Xylb (Xylulose kinase) in Rattus norvegicus

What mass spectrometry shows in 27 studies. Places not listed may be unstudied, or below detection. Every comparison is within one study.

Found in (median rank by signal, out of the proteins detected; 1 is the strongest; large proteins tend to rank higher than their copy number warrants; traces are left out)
primary hepatocytes; rank 370 of 2200 (1 study)
kidney; rank 510 of 4000 (6 studies, 420 to 880)
liver; rank 600 of 3000 (14 studies, middle half 460 to 770)
kidney tubules; rank 960 of 5900 (1 study)
urine; rank 830 of 1900 (1 study)
submandibular gland; rank 1900 of 4700 (1 study)
glomerulus; rank 2400 of 6200 (1 study)
testis; rank 2000 of 3000 (4 studies, 1700 to 2400)
neurointermediate lobe of pituitary; rank 3200 of 7800 (1 study)
spinal cord; rank 3300 of 6000 (2 studies, 2300 to 4400)
bone marrow mesenchymal stromal cells; rank 4000 of 7300 (1 study)
NR8383 cells; rank 3600 of 6000 (1 study)
cardiomyocytes; rank 3500 of 5500 (1 study)
INS-1E cells; rank 6200 of 10000 (1 study)

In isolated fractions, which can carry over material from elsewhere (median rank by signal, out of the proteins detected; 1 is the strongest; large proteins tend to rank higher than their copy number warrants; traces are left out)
juxtamedullary renal cortex, depleted of abundant proteins; rank 190 of 1500 (1 study)
outer renal cortex, depleted of abundant proteins; rank 200 of 1500 (1 study)

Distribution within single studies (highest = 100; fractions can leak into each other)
kidney 100, liver 85, lung 8, testis 8
kidney 100, testis 13, lung 6
fractions of INS-1E cells: cytoplasm 100, whole 29

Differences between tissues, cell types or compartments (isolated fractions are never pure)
brain vs liver — Rattus norvegicus — quantified only in liver (n=3)
cytoplasm vs total lysate — Rattus norvegicus INS-1E cells — 2.4x higher (n=3)
kidney vs lung — Rattus norvegicus — 13x higher (n=8, technical repeats)
tubules vs glomeruli, after ex vivo perifusion — Rattus norvegicus — 4.2x higher (n=3)
liver vs brain — Rattus norvegicus — 24x higher (n=8, technical repeats)
lung vs kidney — Rattus norvegicus — 16x lower (n=4)
testis vs liver, both fresh frozen — Rattus norvegicus — 6.3x lower (n=4)
testis vs kidney — Rattus norvegicus — 7.5x lower (n=4)
testis vs liver — Rattus norvegicus — 3x lower (n=3)